## Pseudomonas aeruginosa PA14_24980, MOSC domain-containing protein

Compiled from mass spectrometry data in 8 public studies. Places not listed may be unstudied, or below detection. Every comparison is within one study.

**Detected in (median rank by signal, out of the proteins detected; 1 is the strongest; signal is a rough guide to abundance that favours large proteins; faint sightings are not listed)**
• pellicle biofilm  #140 of 1800 (1 study)
• cultured cells  #600 of 2600 (7 studies, 140 to 1000)

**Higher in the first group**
• 10 h vs 1 h of growth, in Pseudomonas aeruginosa PA14 liquid cultures: 1.9x (n=4)

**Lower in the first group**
• 3 h vs 1 h of growth, in Pseudomonas aeruginosa PA14 liquid cultures: 2.3x (n=4)